**Mus musculus Serpinb6 Serpin B6 [Q60854] (entries 1 to 238 of 477)**

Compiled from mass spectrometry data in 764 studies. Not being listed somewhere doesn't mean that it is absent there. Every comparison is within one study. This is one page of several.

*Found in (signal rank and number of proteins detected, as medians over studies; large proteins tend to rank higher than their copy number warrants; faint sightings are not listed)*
* ear dermis [#34 of 2000 (1 study)]
* back skin dermis [#40 of 1900 (1 study)]
* nucleus pulposus [#68 of 4300 (1 study)]
* liver endothelial cells [#68 of 4100 (1 study)]
* intestine [#94 of 7600 (3 studies, 87 to 180)]
* tenocytes [#96 of 6200 (1 study)]
* liver sinusoidal endothelial cells [#99 of 6500 (1 study)]
* peritoneal mast cells [#86 of 4700 (1 study)]
* C2C12 cells [#100 of 6100 (2 studies, 47 to 150)]
* AML12 cells [#98 of 5600 (2 studies, 88 to 110)]
* feces (microbial community with Mus musculus) [#30 of 530 (2 studies, 24 to 37)]
* cortical thymic epithelial cells [#73 of 2900 (1 study)]
* rectus femoris muscle [#74 of 2700 (1 study)]
* Hepa 1-6 cells [#130 of 7800 (1 study)]
* calvarial osteoblasts [#110 of 4800 (1 study)]
* pancreatic cancer organoids [#110 of 5100 (1 study)]
* cecal contents (microbial community with Mus musculus) [#65 of 1800 (1 study)]
* lung adenocarcinoma cells [#120 of 5500 (1 study)]
* pericytes [#120 of 5000 (1 study)]
* lymph node fibroblastic reticular cells [#88 of 2800 (1 study)]
* splenic red pulp macrophages [#150 of 6400 (1 study)]
* preosteoclasts [#150 of 5600 (1 study)]
* ovary [#170 of 6900 (2 studies, 110 to 230)]
* flexor digitorum brevis muscle [#93 of 1700 (1 study)]
* CLU177 cells [#150 of 4100 (1 study)]
* feces [#57 of 560 (2 studies, 22 to 92)]
* glomeruli [#260 of 9700 (1 study)]
* bone marrow-derived macrophages (Mus musculus with Mycobacterium avium) [#120 of 2100 (1 study)]
* large intestine [#230 of 7300 (1 study)]
* LLC cells [#200 of 5500 (1 study)]
* peripheral nerve [#160 of 2900 (1 study)]
* iKras PDAC cells [#210 of 5100 (1 study)]
* distal colon [#220 of 6000 (1 study)]
* muscle stem cells [#220 of 5900 (2 studies, 160 to 290)]
* jejunum [#220 of 5400 (3 studies, 140 to 220)]
* lung tumor-derived cells [#130 of 1800 (1 study)]
* TtT/GF cells [#140 of 2000 (1 study)]
* bone marrow-derived macrophages [#180 of 3500 (12 studies, middle half 110 to 280)]
* small cell lung cancer cells [#240 of 5700 (1 study)]
* gonadal white adipocytes [#270 of 7600 (1 study)]
* sciatic nerve [#230 of 5500 (6 studies, 160 to 270)]
* proximal colon [#250 of 5900 (1 study)]
* subcutaneous adipose tissue [#260 of 6200 (2 studies, 200 to 320)]
* colon [#190 of 3300 (12 studies, middle half 150 to 300)]
* subcutaneous white adipose tissue [#260 of 6100 (3 studies, 170 to 390)]
* diaphragm [#260 of 6100 (1 study)]
* pancreatic cancer cells [#290 of 7100 (1 study)]
* Y1 cells [#210 of 3400 (1 study)]
* glomerular endothelial cells [#230 of 4000 (1 study)]
* Pfa1 cells [#230 of 4100 (1 study)]
* dorsal root ganglion [#330 of 7900 (3 studies, 310 to 490)]
* lung [#260 of 5000 (21 studies, middle half 190 to 460)]
* granulosa cells [#210 of 3200 (1 study)]
* 3T3-L1 adipocytes [#210 of 3000 (1 study)]
* skin fibroblasts [#280 of 5400 (1 study)]
* spleen [#310 of 6600 (11 studies, middle half 270 to 700)]
* paw skin [#320 of 6900 (2 studies, 280 to 360)]
* kidney glomerulus [#360 of 8800 (1 study)]
* NIH-3T3 cells [#250 of 3900 (9 studies, middle half 180 to 470)]
* hepatoma cells [#370 of 8600 (1 study)]
* peritoneal exudate cells [#280 of 4700 (1 study)]
* small intestine [#290 of 5200 (3 studies, 140 to 2000)]
* colonic mucus [#160 of 1500 (1 study)]
* C2C12 myoblasts [#170 of 1700 (1 study)]
* colon (Mus musculus with Citrobacter rodentium) [#280 of 4700 (1 study)]
* gastrocnemius muscle [#200 of 2300 (8 studies, middle half 190 to 220)]
* reprogrammed hepatocytes [#260 of 3800 (1 study)]
* testis [#320 of 5900 (7 studies, 210 to 680)]
* lung fibroblasts [#360 of 7100 (1 study)]
* cecum [#280 of 4200 (1 study)]
* C2C12 myotubes [#270 of 3700 (4 studies, 84 to 490)]
* MPC3 cells [#220 of 2500 (1 study)]
* bEnd.3 cells [#320 of 5300 (2 studies, 270 to 380)]
* peritoneal macrophages [#370 of 6800 (1 study)]
* visceral adipose tissue [#360 of 6300 (2 studies, 180 to 540)]
* epididymal white adipose tissue [#310 of 4600 (4 studies, 160 to 580)]
* B16-F10 cells [#390 of 7400 (1 study)]
* quadriceps muscle [#260 of 3100 (3 studies, 120 to 640)]
* CT26 cells [#220 of 2100 (1 study)]
* skin [#240 of 2600 (3 studies, 210 to 530)]
* prostate [#270 of 3100 (2 studies, 250 to 280)]
* thymus [#430 of 7800 (3 studies, 420 to 1900)]
* extensor digitorum longus muscle [#280 of 3400 (2 studies, 240 to 320)]
* IMG microglial cells [#440 of 7700 (2 studies, 420 to 450)]
* aorta [#330 of 4400 (3 studies, 270 to 380)]
* alveolar macrophages [#310 of 4000 (1 study)]
* ileum [#300 of 3600 (2 studies, 270 to 330)]
* bone marrow [#400 of 6200 (3 studies, 280 to 550)]
* gonadal adipose tissue [#400 of 6400 (1 study)]
* soleus muscle [#300 of 3500 (8 studies, middle half 240 to 360)]
* podocytes [#370 of 5500 (2 studies, 310 to 440)]
* thoracic aorta [#340 of 4400 (2 studies, 170 to 500)]
* muscle [#240 of 2200 (2 studies, 200 to 280)]
* tendon [#310 of 3600 (1 study)]
* cardiac endothelial cells [#240 of 2100 (1 study)]
* embryonic fibroblasts [#360 of 4800 (26 studies, middle half 290 to 480)]
* E0771 cells [#410 of 6000 (1 study)]
* colon epithelial cells [#370 of 4700 (5 studies, 150 to 820)]
* brain endothelial cells [#350 of 3700 (6 studies, 98 to 500)]
* LM3 cells [#440 of 5800 (1 study)]
* RIL-175 cells [#250 of 1900 (1 study)]
* BV-2 cells [#450 of 6000 (5 studies, 260 to 1200)]
* muscle-tendon junction [#340 of 3400 (1 study)]
* stomach [#520 of 7700 (3 studies, 520 to 560)]
* skeletal muscle [#340 of 3200 (16 studies, middle half 200 to 400)]
* small intestine epithelium [#390 of 4200 (2 studies, 360 to 430)]
* RAW264.7 cells (Mus musculus with Streptococcus suis) [#320 of 2800 (1 study)]
* B16 cells [#460 of 5600 (1 study)]
* NCU10K cells [#370 of 3600 (1 study)]
* immortalized macrophages [#360 of 3400 (2 studies, 280 to 440)]
* synovial fluid [#280 of 2000 (1 study)]
* aortic arch [#280 of 1900 (2 studies, 190 to 370)]
* small mesenteric artery [#210 of 1100 (1 study)]
* pulmonary artery smooth muscle cells [#300 of 2200 (1 study)]
* sublingual gland [#400 of 3900 (1 study)]
* MEF cells [#470 of 5100 (1 study)]
* trachea [#240 of 1300 (1 study)]
* primary myoblasts [#480 of 5000 (2 studies, 270 to 700)]
* immortalized bone marrow-derived macrophages [#450 of 4400 (5 studies, 330 to 1300)]
* gonadal white adipose tissue [#220 of 1000 (1 study)]
* mesangial cells [#400 of 3500 (1 study)]
* γδT17 cells [#540 of 6100 (1 study)]
* cultured microglia [#590 of 7000 (1 study)]
* left ventricle [#480 of 4600 (5 studies, 220 to 650)]
* intestinal organoids [#480 of 4600 (3 studies, 440 to 1100)]
* type II pneumocytes [#290 of 1600 (1 study)]
* Paneth cells [#480 of 4600 (1 study)]
* mast cells [#580 of 6600 (1 study)]
* Paneth cells (Mus musculus with Salmonella enterica) [#490 of 4600 (1 study)]
* bronchoalveolar lavage fluid [#320 of 1900 (2 studies, 140 to 500)]
* middle cerebral artery [#240 of 1100 (1 study)]
* lung tumor [#530 of 5000 (2 studies, 410 to 640)]
* cortical projection neurons [#280 of 1400 (1 study)]
* adipose tissue [#620 of 6500 (1 study)]
* ileum (Mus musculus with Schistosoma mansoni) [#260 of 1100 (1 study)]
* pancreatic islets [#590 of 5700 (6 studies, 96 to 820)]
* urinary catheter (Mus musculus with Enterococcus faecalis) [#93 of 140 (1 study)]
* RAW264.7 cells [#570 of 4900 (5 studies, 120 to 940)]
* right ventricle [#570 of 4800 (2 studies, 530 to 610)]
* kidney (Mus musculus with Mouse kidney parvovirus) [#380 of 2100 (1 study)]
* pancreas [#530 of 4000 (4 studies, 150 to 580)]
* Pfa1 embryonic fibroblasts [#370 of 1900 (1 study)]
* forepaw [#500 of 3500 (1 study)]
* EpH4 cells [#380 of 1800 (1 study)]
* midbrain [#650 of 5100 (1 study)]
* muscle satellite cells [#470 of 2700 (1 study)]
* forebrain [#790 of 7600 (1 study)]
* spinal cord [#530 of 3300 (6 studies, 420 to 1200)]
* heart infarct border zone [#500 of 2900 (1 study)]
* mammary xenograft tumor (Homo sapiens with Mus musculus) [#840 of 8100 (1 study)]
* fibroblasts [#650 of 4800 (1 study)]
* kidney medullary cells [#610 of 4200 (1 study)]
* J774A.1 cells [#730 of 5900 (1 study)]
* cardiomyocytes [#550 of 3400 (4 studies, 420 to 1300)]
* natural killer cells [#640 of 4600 (2 studies, 550 to 730)]
* urine [#360 of 1300 (2 studies, 170 to 540)]
* heart [#580 of 3400 (33 studies, middle half 410 to 650)]
* pancreatic ductal adenocarcinoma xenograft (Homo sapiens with Mus musculus) [#540 of 2800 (1 study)]
* mammary tumor cells [#550 of 2800 (2 studies, 300 to 790)]
* spermatogonia [#900 of 7300 (1 study)]
* circle of Willis [#670 of 4000 (1 study)]
* mIMCD-3 cells [#770 of 5100 (2 studies, 740 to 800)]
* heart left ventricle [#550 of 2500 (8 studies, middle half 380 to 640)]
* lung neutrophils [#720 of 4000 (2 studies, 570 to 870)]
* GT1-7 cells [#710 of 3700 (1 study)]
* cerebrospinal fluid [#500 of 1800 (5 studies, 370 to 790)]
* neuroblastoma tumor [#1100 of 8200 (2 studies, 630 to 1500)]
* back skin [#720 of 3600 (1 study)]
* superior mesenteric artery [#600 of 2400 (1 study)]
* cancer-associated fibroblasts [#900 of 5500 (1 study)]
* colon enterocytes [#470 of 1500 (1 study)]
* saliva [#650 of 2700 (1 study)]
* tibialis anterior muscle [#550 of 1900 (4 studies, 200 to 770)]
* triceps brachii muscle [#570 of 2000 (1 study)]
* periodontal ligament [#280 of 500 (1 study)]
* aortic root [#630 of 2400 (1 study)]
* cornea [#410 of 1000 (2 studies, 240 to 570)]
* alveolar type 2 cells [#800 of 3700 (1 study)]
* nucleus accumbens [#970 of 5400 (1 study)]
* gastric epithelial cells [#880 of 4400 (1 study)]
* intestinal epithelial cells [#1200 of 7300 (1 study)]
* cytotoxic T cells [#1100 of 6600 (5 studies, 820 to 2500)]
* colon absorptive progenitor cells [#560 of 1600 (1 study)]
* round spermatids [#1100 of 6100 (2 studies, 940 to 1200)]
* pancreatic epithelial cells [#1000 of 5400 (1 study)]
* hepatocellular carcinoma tumor [#470 of 1100 (1 study)]
* MIN6 cells [#1100 of 5600 (2 studies, 560 to 1600)]
* brown adipose tissue [#950 of 4300 (11 studies, middle half 840 to 1200)]
* colon crypt stem cells [#590 of 1600 (1 study)]
* glomerulus [#970 of 4200 (5 studies, 380 to 1800)]
* blastocyst [#990 of 4300 (4 studies, 480 to 2100)]
* lacrimal gland [#580 of 1500 (1 study)]
* ascites [#580 of 1500 (2 studies, 480 to 670)]
* osteoclasts [#900 of 3400 (1 study)]
* T cells [#1200 of 6100 (3 studies, 1200 to 1900)]
* colon epithelium (Mus musculus with Citrobacter rodentium) [#1300 of 6300 (1 study)]
* prefrontal cortex [#1100 of 5100 (3 studies, 990 to 2000)]
* CGR8 cells [#1300 of 6000 (1 study)]
* gastruloids [#1200 of 5000 (1 study)]
* bone marrow neutrophils [#1100 of 4000 (3 studies, 900 to 1900)]
* kidney [#1200 of 5100 (23 studies, middle half 820 to 1500)]
* submandibular gland [#1100 of 3900 (1 study)]
* liver-recruited macrophages [#1200 of 4600 (1 study)]
* cardiac outflow tract [#1400 of 6200 (1 study)]
* striatum [#1300 of 5700 (7 studies, 630 to 2600)]
* activated splenocytes [#1200 of 5000 (1 study)]
* corpus callosum [#1300 of 5100 (2 studies, 1200 to 1300)]
* dentate gyrus granule cell layer [#1100 of 3700 (1 study)]
* embryo head [#1500 of 7400 (1 study)]
* Renca cells [#550 of 920 (1 study)]
* BMA3.1A7 cells [#1300 of 5500 (1 study)]
* embryonic stem cells [#1300 of 5000 (23 studies, middle half 1200 to 1700)]
* hypothalamus [#1500 of 6000 (7 studies, 1200 to 3300)]
* pluripotent stem cells [#1600 of 7000 (1 study)]
* brain [#1300 of 4700 (40 studies, middle half 1100 to 1600)]
* brainstem [#1400 of 5000 (2 studies, 1200 to 1500)]
* liver [#1400 of 4800 (76 studies, middle half 1000 to 1700)]
* renal proximal tubule cells [#890 of 2000 (1 study)]
* colon secretory progenitor cells [#670 of 1100 (1 study)]
* hippocampal CA pyramidal cell layer [#1200 of 3800 (1 study)]
* cortico-hippocampal neurons [#1200 of 3800 (1 study)]
* Th17 cells [#1200 of 3100 (1 study)]
* hippocampus [#1400 of 4300 (38 studies, middle half 1100 to 1600)]
* monocytic MDSCs [#910 of 1900 (1 study)]
* sperm [#1200 of 3400 (2 studies, 1100 to 1400)]
* bone marrow-derived dendritic cells [#1200 of 3200 (1 study)]
* cortex [#1400 of 4200 (3 studies, 1300 to 1700)]
* cerebellum [#1300 of 3600 (11 studies, middle half 940 to 1900)]
* blood plasma [#830 of 1400 (3 studies, 500 to 970)]
* activated T cells [#1100 of 2300 (1 study)]
* head [#1700 of 5800 (1 study)]
* skeletal muscle fibers [#920 of 1700 (2 studies)]
* cerebral cortex [#1600 of 4800 (14 studies, middle half 1100 to 2000)]
* Hoxb8-derived macrophages [#1500 of 4300 (1 study)]
* cortical cultures (Mus musculus with Human alphaherpesvirus 1) [#1500 of 4100 (1 study)]
* blood myeloid cells [#1800 of 6000 (1 study)]
* CD8+ T cells [#1900 of 6500 (14 studies, middle half 1300 to 2200)]
* intestinal crypts [#1400 of 3800 (2 studies, 1100 to 1800)]